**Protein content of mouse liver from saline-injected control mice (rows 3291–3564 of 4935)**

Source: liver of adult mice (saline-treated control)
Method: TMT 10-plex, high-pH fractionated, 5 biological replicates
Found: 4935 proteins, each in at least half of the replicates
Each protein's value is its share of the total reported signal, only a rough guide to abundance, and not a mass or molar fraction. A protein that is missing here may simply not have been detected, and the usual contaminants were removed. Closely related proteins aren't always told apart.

rank	gene	name	share (ppm)
3291	Ighg2b	Immunoglobulin heavy constant gamma 2B	17
3292	Pqbp1	Polyglutamine-binding protein 1	17
3293	Pld4	5'-3' exonuclease PLD4	17
3294	Slc16a10	Monocarboxylate transporter 10	17
3295	Erlin1	Erlin-1	17
3296	Thoc3	THO complex subunit 3	17
3297	Cyp4f3	Cytochrome P450 4F3	17
3298	Mrpl53	Large ribosomal subunit protein mL53	17
3299	Sfxn3	Sideroflexin-3	16
3300	Arrb1	Beta-arrestin-1	16
3301	Pecam1	Platelet endothelial cell adhesion molecule	16
3302	Drap1	Dr1-associated corepressor	16
3303	Rprd1b	Regulation of nuclear pre-mRNA domain-containing protein 1B	16
3304	Rae1	mRNA export factor	16
3305	Ptprc	Receptor-type tyrosine-protein phosphatase C	16
3306	Wasl	Actin nucleation-promoting factor WASL	16
3307	Pdcd11	Protein RRP5 homolog	16
3308	Jagn1	Protein jagunal homolog 1	16
3309	Cds2	Phosphatidate cytidylyltransferase 2	16
3310	Shank3	SH3 and multiple ankyrin repeat domains protein 3	16
3311	Kpna4	Importin subunit alpha-3	16
3312	Q3TQI7	Splicing factor C9orf78 homolog	16
3313	Rnmt	mRNA cap guanine-N(7) methyltransferase	16
3314	Cetn2	Centrin-2	16
3315	Nadk	NAD kinase	16
3316	Pdcl3	Phosducin-like protein 3	16
3317	Hip1	Huntingtin-interacting protein 1	16
3318	Cmtm4	CKLF-like MARVEL transmembrane domain-containing protein 4	16
3319	Nup214	Nuclear pore complex protein Nup214	16
3320	Fgf1	Fibroblast growth factor 1	16
3321	Lrrc8d	Volume-regulated anion channel subunit LRRC8D	16
3322	Exoc7	Exocyst complex component 7	16
3323	Psme3ip1	PSME3-interacting protein	16
3324	Mrpl23	Large ribosomal subunit protein uL23m	16
3325	Anp32b	Acidic leucine-rich nuclear phosphoprotein 32 family member B	16
3326	Cyrib	CYFIP-related Rac1 interactor B	16
3327	Q9CYI0	Protein Njmu-R1	16
3328	Ppp4r1	Serine/threonine-protein phosphatase 4 regulatory subunit 1	16
3329	Cyp2b19	Cytochrome P450 2B19	16
3330	Ncoa5	Nuclear receptor coactivator 5	16
3331	Nenf	Neudesin	16
3332	Reps1	RalBP1-associated Eps domain-containing protein 1	16
3333	Pi4k2a	Phosphatidylinositol 4-kinase type 2-alpha	16
3334	Tsc22d1/Tsc22d3	TSC22 domain family protein 1	16
3335	Hnf4a	Hepatocyte nuclear factor 4-alpha	16
3336	Dctn6	Dynactin subunit 6	16
3337	Agfg2	Arf-GAP domain and FG repeat-containing protein 2	16
3338	Dpy30	Protein dpy-30 homolog	16
3339	Thumpd3	tRNA (guanine(6)-N(2))-methyltransferase THUMP3	16
3340	Rusf1	RUS family member 1	16
3341	Fam210b	Protein FAM210B, mitochondrial	16
3342	Cfd	Complement factor D	16
3343	Amy2a5	Pancreatic alpha-amylase 2a5	16
3344	Ttc39b	Tetratricopeptide repeat protein 39B	16
3345	Brd4/Brd3	Bromodomain-containing protein 4	16
3346	Tnpo3	Transportin-3	16
3347	Rbm27	RNA-binding protein 27	16
3348	Sqle	Squalene monooxygenase	16
3349	Cars2	Probable cysteine--tRNA ligase, mitochondrial	16
3350	Prkcd	Protein kinase C delta type	16
3351	Vwf	von Willebrand factor	16
3352	Eif4e2	Eukaryotic translation initiation factor 4E type 2	16
3353	Htt	Huntingtin	16
3354	Strn	Striatin	16
3355	Tp53rkb	EKC/KEOPS complex subunit Tp53rkb	15
3356	Rmnd1	Required for meiotic nuclear division protein 1 homolog	15
3357	Smg1	Serine/threonine-protein kinase SMG1	15
3358	Cpn2	Carboxypeptidase N subunit 2	15
3359	Dpp8	Dipeptidyl peptidase 8	15
3360	Tatdn1	Deoxyribonuclease TATDN1	15
3361	Pex7	Peroxisomal targeting signal 2 receptor	15
3362	Ergic3	Endoplasmic reticulum-Golgi intermediate compartment protein 3	15
3363	Tbc1d17	TBC1 domain family member 17	15
3364	Septin8	Septin-8	15
3365	Ipo4	Importin-4	15
3366	Grb14	Growth factor receptor-bound protein 14	15
3367	Ctbs	Di-N-acetylchitobiase	15
3368	Mrpl14	Large ribosomal subunit protein uL14m	15
3369	Dars2	Aspartate--tRNA ligase, mitochondrial	15
3370	Dock9	Dedicator of cytokinesis protein 9	15
3371	Slc25a46	Mitochondrial outer membrane protein SLC25A46	15
3372	Vps16	Vacuolar protein sorting-associated protein 16 homolog	15
3373	Gosr2	Golgi SNAP receptor complex member 2	15
3374	Ptk2b	Protein-tyrosine kinase 2-beta	15
3375	Pex11a	Peroxisomal membrane protein 11A	15
3376	Tmem260	Protein O-mannosyl-transferase TMEM260	15
3377	Tgoln1/Tgoln2	Trans-Golgi network integral membrane protein 1	15
3378	Hgsnat	Heparan-alpha-glucosaminide N-acetyltransferase	15
3379	Rabgap1l	Rab GTPase-activating protein 1-like	15
3380	Nat10	RNA cytidine acetyltransferase	15
3381	Gar1	H/ACA ribonucleoprotein complex subunit 1	15
3382	Mtfr1l	Mitochondrial fission regulator 1-like	15
3383	Ago1	Protein argonaute-1	15
3384	F10	Coagulation factor X	15
3385	Slc29a1	Equilibrative nucleoside transporter 1	15
3386	Znf598	E3 ubiquitin-protein ligase ZNF598	15
3387	C9	Complement component C9	15
3388	Nectin1	Nectin-1	15
3389	Cdkn2aip	CDKN2A-interacting protein	15
3390	Entpd1	Ectonucleoside triphosphate diphosphohydrolase 1	15
3391	Mcam	Cell surface glycoprotein MUC18	15
3392	Wrnip1	ATPase WRNIP1	15
3393	Trip4	Activating signal cointegrator 1	15
3394	Tom1	Target of Myb1 membrane trafficking protein	15
3395	Wdr37	WD repeat-containing protein 37	15
3396	Nfib	Nuclear factor 1 B-type	15
3397	Sik3	Serine/threonine-protein kinase SIK3	15
3398	Ttc7a	Tetratricopeptide repeat protein 7A	15
3399	Prmt1	Protein arginine N-methyltransferase 1	15
3400	Commd4	COMM domain-containing protein 4	15
3401	Oxct1	Succinyl-CoA:3-ketoacid coenzyme A transferase 1, mitochondrial	15
3402	Rpl22l1	Ribosomal protein eL22-like 1	15
3403	Ighg1	Ig gamma-1 chain C region secreted form	15
3404	Tapbpl	Tapasin-related protein	15
3405	Akap13	A-kinase anchor protein 13	15
3406	Q6PIU9	Uncharacterized protein FLJ45252 homolog	15
3407	Lifr	Leukemia inhibitory factor receptor	15
3408	Exosc10	Exosome complex component 10	15
3409	Ciao1	Probable cytosolic iron-sulfur protein assembly protein CIAO1	15
3410	Jpt2	Jupiter microtubule associated homolog 2	15
3411	Gmds	GDP-mannose 4,6 dehydratase	15
3412	Spag7	Sperm-associated antigen 7	15
3413	Tars3	Threonine--tRNA ligase 2, cytoplasmic	15
3414	Cr1l	Complement component receptor 1-like protein	15
3415	Vnn3	Vascular non-inflammatory molecule 3	15
3416	Ivns1abp	Influenza virus NS1A-binding protein homolog	15
3417	Dapk1	Death-associated protein kinase 1	14
3418	Epm2aip1	EPM2A-interacting protein 1	14
3419	Mrpl2	Large ribosomal subunit protein uL2m	14
3420	Snta1	Alpha-1-syntrophin	14
3421	Ptgr1	Prostaglandin reductase 1	14
3422	Cfdp1	Craniofacial development protein 1	14
3423	Tbc1d24	TBC1 domain family member 24	14
3424	Tmem160	Transmembrane protein 160	14
3425	Dguok	Deoxyguanosine kinase, mitochondrial	14
3426	Oard1	ADP-ribose glycohydrolase OARD1	14
3427	Pank1	Pantothenate kinase 1	14
3428	Apip	Methylthioribulose-1-phosphate dehydratase	14
3429	Meioc	Meiosis-specific coiled-coil domain-containing protein MEIOC	14
3430	Pkn2	Serine/threonine-protein kinase N2	14
3431	Pabpn1	Polyadenylate-binding protein 2	14
3432	Mrpl48	Large ribosomal subunit protein mL48	14
3433	Cd82	CD82 antigen	14
3434	Pex13	Peroxisomal membrane protein PEX13	14
3435	Mrpl27	Large ribosomal subunit protein bL27m	14
3436	Ankmy2	Ankyrin repeat and MYND domain-containing protein 2	14
3437	Bid	BH3-interacting domain death agonist	14
3438	Plcb3	1-phosphatidylinositol 4,5-bisphosphate phosphodiesterase beta-3	14
3439	Podxl	Podocalyxin	14
3440	Nfix	Nuclear factor 1 X-type	14
3441	Dazap1	DAZ-associated protein 1	14
3442	Shc1	SHC-transforming protein 1	14
3443	Pbdc1	Protein PBDC1	14
3444	Tbcd	Tubulin-specific chaperone D	14
3445	Trappc5	Trafficking protein particle complex subunit 5	14
3446	Dnase1l3	Deoxyribonuclease gamma	14
3447	Pakap	PALM2-AKAP2 fusion protein	14
3448	Atpaf1	ATP synthase mitochondrial F1 complex assembly factor 1	14
3449	Dad1	Dolichyl-diphosphooligosaccharide--protein glycosyltransferase subunit DAD1	14
3450	Dop1b	Protein DOP1B	14
3451	Letmd1	LETM1 domain-containing protein 1	14
3452	Vamp3	Vesicle-associated membrane protein 3	14
3453	Cbx5	Chromobox protein homolog 5	14
3454	Dtd2	D-aminoacyl-tRNA deacylase 2	14
3455	Ppp1r10	Serine/threonine-protein phosphatase 1 regulatory subunit 10	14
3456	Igkv6-17	Immunoglobulin kappa chain variable 6-17	14
3457	Q8WUR0	Protein C19orf12 homolog	14
3458	Ibtk	Inhibitor of Bruton tyrosine kinase	14
3459	Zfand6	AN1-type zinc finger protein 6	14
3460	Zdhhc5	Palmitoyltransferase ZDHHC5	14
3461	Dr1	Protein Dr1	14
3462	Ripor1/Ripor2	Rho family-interacting cell polarization regulator 1	14
3463	Pin4	Peptidyl-prolyl cis-trans isomerase NIMA-interacting 4	14
3464	C1s1/C1s2	Complement C1s-1 subcomponent	14
3465	Oasl1	2'-5'-oligoadenylate synthase-like protein 1	14
3466	Cd81	CD81 antigen	14
3467	Ubac2	Ubiquitin-associated domain-containing protein 2	14
3468	Galns	N-acetylgalactosamine-6-sulfatase	14
3469	Zng1	Zinc-regulated GTPase metalloprotein activator 1	14
3470	Igfbp7	Insulin-like growth factor-binding protein 7	14
3471	Snrpd1	Small nuclear ribonucleoprotein Sm D1	14
3472	Eloa	Elongin-A	14
3473	Pip4k2c	Phosphatidylinositol 5-phosphate 4-kinase type-2 gamma	14
3474	Selenos	Selenoprotein S	14
3475	Synrg	Synergin gamma	14
3476	Arhgap45	Rho GTPase-activating protein 45	14
3477	Ctif	CBP80/20-dependent translation initiation factor	14
3478	Ndrg3	Protein NDRG3	14
3479	Kpna2	Importin subunit alpha-1	14
3480	Ebpl	Emopamil-binding protein-like	14
3481	Rnf185	E3 ubiquitin-protein ligase RNF185	14
3482	Gnaq	Guanine nucleotide-binding protein G(q) subunit alpha	14
3483	Shoc2	Leucine-rich repeat protein SHOC-2	14
3484	Mrps12	Small ribosomal subunit protein uS12m	13
3485	Alkbh3	Alpha-ketoglutarate-dependent dioxygenase alkB homolog 3	13
3486	Gnb1	Guanine nucleotide-binding protein G(I)/G(S)/G(T) subunit beta-1	13
3487	Aagab	Alpha- and gamma-adaptin-binding protein p34	13
3488	Txnl4a	Thioredoxin-like protein 4A	13
3489	Rnps1	RNA-binding protein with serine-rich domain 1	13
3490	Nt5c3b	7-methylguanosine phosphate-specific 5'-nucleotidase	13
3491	Sap30bp	SAP30-binding protein	13
3492	Pcp4l1	Purkinje cell protein 4-like protein 1	13
3493	Tubg2/Tubg1	Tubulin gamma-2 chain	13
3494	Lgalsl	Galectin-related protein	13
3495	Ppih	Peptidyl-prolyl cis-trans isomerase H	13
3496	Slc25a51	Mitochondrial nicotinamide adenine dinucleotide transporter SLC25A51	13
3497	Wars2	Tryptophan--tRNA ligase, mitochondrial	13
3498	Bmp2k	BMP-2-inducible protein kinase	13
3499	Cdc27	Cell division cycle protein 27 homolog	13
3500	P01646	Ig kappa chain V-V region HP 123E6	13
3501	Cog6	Conserved oligomeric Golgi complex subunit 6	13
3502	Actl6a	Actin-like protein 6A	13
3503	Lsm4	U6 snRNA-associated Sm-like protein LSm4	13
3504	Tcf25	Ribosome quality control complex subunit TCF25	13
3505	Thnsl1	Threonine synthase-like 1	13
3506	Lman2l	VIP36-like protein	13
3507	Washc3	WASH complex subunit 3	13
3508	Cebpa	CCAAT/enhancer-binding protein alpha	13
3509	Jchain	Immunoglobulin J chain	13
3510	Nt5e	5'-nucleotidase	13
3511	Q9CYS6	Uncharacterized protein C2orf72 homolog	13
3512	Cd151	CD151 antigen	13
3513	Pisd	Phosphatidylserine decarboxylase proenzyme, mitochondrial	13
3514	Bltp3b	Bridge-like lipid transfer protein family member 3B	13
3515	Cdkn1b	Cyclin-dependent kinase inhibitor 1B	13
3516	Exosc5	Exosome complex component RRP46	13
3517	Dnase2	Deoxyribonuclease-2-alpha	13
3518	Naa25	N-alpha-acetyltransferase 25, NatB auxiliary subunit	13
3519	Mrps21	Small ribosomal subunit protein bS21m	13
3520	Aspa	Aspartoacylase	13
3521	Exoc2	Exocyst complex component 2	13
3522	Apoc4	Apolipoprotein C-IV	13
3523	Stx5	Syntaxin-5	13
3524	Camk1	Calcium/calmodulin-dependent protein kinase type 1	13
3525	Acyp2	Acylphosphatase-2	13
3526	Mrps28	Small ribosomal subunit protein bS1m	13
3527	Rabep2	Rab GTPase-binding effector protein 2	13
3528	Metap1d	Methionine aminopeptidase 1D, mitochondrial	13
3529	Akr1b8	Aldose reductase-related protein 2	13
3530	Dctpp1	dCTP pyrophosphatase 1	13
3531	Rad21	Double-strand-break repair protein rad21 homolog	13
3532	H2-Ab1	H-2 class II histocompatibility antigen, A beta chain	13
3533	Pald1	Paladin	13
3534	Vps13a	Intermembrane lipid transfer protein VPS13A	13
3535	Miga2	Mitoguardin 2	13
3536	Plcg1	1-phosphatidylinositol 4,5-bisphosphate phosphodiesterase gamma-1	13
3537	Hook1	Protein Hook homolog 1	13
3538	Dnajc9	DnaJ homolog subfamily C member 9	13
3539	Sacs	Sacsin	13
3540	Polr2b	DNA-directed RNA polymerase II subunit RPB2	13
3541	Clasp2	CLIP-associating protein 2	13
3542	Clec4g	C-type lectin domain family 4 member G	13
3543	Trappc2l	Trafficking protein particle complex subunit 2-like protein	13
3544	Meaf6	Chromatin modification-related protein MEAF6	13
3545	Pik3c3	Phosphatidylinositol 3-kinase catalytic subunit type 3	13
3546	Ubl5	Ubiquitin-like protein 5	13
3547	Cdk5	Cyclin-dependent kinase 5	13
3548	Tmem43	Transmembrane protein 43	13
3549	Adh4	All-trans-retinol dehydrogenase [NAD(+)] ADH4	13
3550	Rgl3	Ral guanine nucleotide dissociation stimulator-like 3	12
3551	P04944	Ig kappa chain V-VI region NQ5-78.2.6	12
3552	Snx27	Sorting nexin-27	12
3553	Mios	GATOR2 complex protein MIOS	12
3554	Fto	Alpha-ketoglutarate-dependent dioxygenase FTO	12
3555	Rabl3	Rab-like protein 3	12
3556	Zw10	Centromere/kinetochore protein zw10 homolog	12
3557	Slc25a16	Solute carrier family 25 member 16	12
3558	Stab1	Stabilin-1	12
3559	Gopc	Golgi-associated PDZ and coiled-coil motif-containing protein	12
3560	Thbs1	Thrombospondin-1	12
3561	Prkaa1	5'-AMP-activated protein kinase catalytic subunit alpha-1	12
3562	Pten	Phosphatidylinositol 3,4,5-trisphosphate 3-phosphatase and dual-specificity protein phosphatase PTEN	12
3563	Enpp4	Bis(5'-adenosyl)-triphosphatase enpp4	12
3564	Tppp	Tubulin polymerization-promoting protein	12